# Acot4 (Peroxisomal succinyl-coenzyme A thioesterase), Mus musculus

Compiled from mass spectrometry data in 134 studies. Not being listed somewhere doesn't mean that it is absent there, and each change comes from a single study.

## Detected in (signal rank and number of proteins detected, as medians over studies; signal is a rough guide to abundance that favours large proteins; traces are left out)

intestinal epithelial cells; rank 1000 of 7300 (1 study)
kidney tubules; rank 1100 of 6100 (2 studies, 760 to 1300)
kidney; rank 970 of 4800 (28 studies, middle half 680 to 1500)
glomerulus; rank 1800 of 7200 (2 studies, 1400 to 2200)
liver; rank 1500 of 4800 (80 studies, middle half 1100 to 1900)
kidney cortex; rank 910 of 1700 (1 study)
jejunum; rank 2100 of 7600 (2 studies, 1600 to 2700)
hepatocytes; rank 2200 of 7100 (2 studies, 1100 to 3300)
primary hepatocytes; rank 1900 of 4900 (2 studies, 1500 to 2300)
tibialis anterior muscle; rank 1200 of 1900 (1 study)
kidney (Mus musculus with Mouse kidney parvovirus); rank 1300 of 2100 (1 study)
gonadal adipose tissue; rank 2500 of 6400 (1 study)
quadriceps muscle; rank 2000 of 4000 (1 study)
Paneth cells (Mus musculus with Salmonella enterica); rank 2200 of 4600 (1 study)
intestine; rank 2900 of 7600 (3 studies, 860 to 4800)
Paneth cells; rank 2300 of 4600 (1 study)
small intestine epithelium; rank 2400 of 4900 (1 study)
lung adenocarcinoma cells; rank 2600 of 5500 (1 study)
small intestine; rank 2900 of 6900 (1 study)
subcutaneous adipose tissue; rank 3300 of 8700 (1 study)
muscle; rank 2100 of 3500 (1 study)
stomach; rank 3200 of 7100 (1 study)
visceral adipose tissue; rank 3800 of 8700 (1 study)
brain; rank 3600 of 7400 (3 studies, 3100 to 5800)
colon; rank 3800 of 7500 (1 study)
MIN6 cells; rank 4500 of 8300 (1 study)
splenic red pulp macrophages; rank 3900 of 6400 (1 study)
subcutaneous white adipose tissue; rank 4000 of 6100 (1 study)
colon epithelial cells; rank 5100 of 7700 (1 study)
gonadal white adipocytes; rank 5100 of 7600 (1 study)
glomeruli; rank 6100 of 9700 (1 study)
hippocampus; rank 5700 of 8400 (1 study)

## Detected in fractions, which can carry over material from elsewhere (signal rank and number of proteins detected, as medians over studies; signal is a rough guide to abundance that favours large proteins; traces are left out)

liver, mitochondria; rank 390 of 1800 (4 studies, 130 to 630)
primary hepatocytes, insoluble fraction; rank 530 of 2200 (1 study)
liver, cytoplasm; rank 930 of 6600 (1 study)
liver, nuclear extract; rank 1000 of 6500 (1 study)
kidney, nuclear extract; rank 1200 of 7200 (1 study)
liver, membranes; rank 1000 of 3500 (1 study)

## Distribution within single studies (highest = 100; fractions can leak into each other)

kidney 100, liver 40, brain 16
kidney 100
kidney 100, liver 63, brain 45
kidney 100, stomach 74, lung 54, brain 44, down to small intestine 19

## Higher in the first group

mini-gut organoids grown from mouse Lgr5+ intestinal stem cells in Matrigel | differentiated enterocyte-like state (Wnt inhibition with IWP-2) vs crypt-like state (Wnt stimulation with CHIR99021) | 13-fold (n=3)
mini-gut organoids grown in Matrigel from mouse Lgr5+ intestinal stem cells | differentiated (Wnt inhibition, IWP-2) vs crypt-like (Wnt stimulation, CHIR99021) | 13-fold (n=3)
kidney lysosomal fractions of mice | AEP knockout vs wild type | 4-fold (n=3)
kidney of C57BL/6J mice | 4 weeks vs 1 week of age | 2.6-fold (n=10)
liver of mice | Coasy ASO vs control ASO, both on CDAHFD | 2.1-fold (n=6)
liver tissue of adult male C57BL/6N mice on a chow diet | IMT vs vehicle, both on a chow diet | 1.8-fold (n=3)
liver tissue of adult male C57BL/6N mice on a high-fat diet | IMT vs vehicle, both on a high-fat diet | 1.9-fold (n=3)
liver tissue of adult male C57BL/6N mice on a high-fat diet vs liver tissue of adult male C57BL/6N mice on a chow diet | high-fat diet vs chow diet, both vehicle-treated | 1.8-fold (n=3)
ultrapure mitochondria isolated from liver of adult male C57BL/6N mice on a chow diet | IMT vs vehicle, both on a chow diet | 1.9-fold (n=3)
ultrapure mitochondria isolated from liver of adult male C57BL/6N mice on a high-fat diet | IMT vs vehicle, both on a high-fat diet | 1.8-fold (n=3)
liver of female Lal-/- (lysosomal acid lipase-deficient) mice | lanifibranor (30 mg/kg, 21 days) vs vehicle | 5.3-fold (n=4)
liver of Ldlr-deficient mice | high-fat diet vs regular chow diet, 6 months | 2.3-fold (n=6)
liver of mice | high-fat diet vs low-fat diet | 1.7-fold (n=5)
liver of mice | high-fat diet vs normal chow diet | 1.9-fold (n=8)
oocyte-like cells (mini-oocytes) induced in culture from mouse embryonic stem cells vs fully grown oocytes collected from ovaries of mice | 4F mini-oocytes (day 21) vs in vivo fully grown oocytes | 1.6-fold (n=3)
primary hepatocytes isolated from liver of adult male C57BL/6NTac mice and 2D-cultured vs liver of adult male C57BL/6NTac mice | 24 h 2D culture of primary hepatocytes vs whole liver | quantified only in Cultured 24 h (n=8)
small intestinal crypts of young mice | dietary restriction vs ad libitum feeding | 2.2-fold (n=4)
subcutaneous white adipose tissue of male C57BL/6J mice | cold (5 °C) vs thermoneutral (30 °C), 3 weeks | 2.1-fold (n=5)

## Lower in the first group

kidney of adult mice | unilateral ureteral obstruction vs sham operation | 36-fold (n=5)
kidney of mice with hepatocyte-specific Uox deletion and control mice | liver-specific Uox knockout vs control | 1.6-fold (n=6)
mitochondria isolated from liver of adult C3H/HeJ mice | DEN-induced tumor vs saline-treated liver | 2.3-fold (n=8)
liver of C57BL/6N-background mice | Apc/Smad4 intestinal cancer cachexia vs wild-type littermates, females | 1.5-fold (n=2)
liver of C57BL/6N-background mice | Apc/Smad4 intestinal cancer cachexia vs wild-type littermates, males | 1.5-fold (n=2)
liver of BALB/c nude mice | SEKI melanoma xenograft cachexia vs tumour-free controls, females | 1.7-fold (n=2)
livers of adult female mice after 24 h fasting | hepatocyte Tsc1 knockout with RagA GTP vs wild type | 1.8-fold (n=4)

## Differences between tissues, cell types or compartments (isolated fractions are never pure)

Mus musculus | kidney vs brain | 6.2-fold higher (n=2)
Mus musculus | kidney vs brain | 2.2-fold higher (n=2)
Mus musculus nuclear extract | kidney vs liver, ZT7 | 1.7-fold higher (n=3)
hepatocytes sorted by CD73 and E-cadherin from mouse liver | lobule layer 8 vs lobule layer 1 | 4.8-fold lower (n=5)
Mus musculus | liver vs brain | 2.5-fold higher (n=2)
Mus musculus | liver vs brain | 1.4-fold higher (n=2)
Mus musculus | lung vs kidney | quantified only in kidney (n=3)
Mus musculus nuclear extract | lung vs liver, ZT7 | 2.9-fold lower (n=3)
Mus musculus nuclear extract | lung vs liver, ZT10 | 18-fold lower (n=3)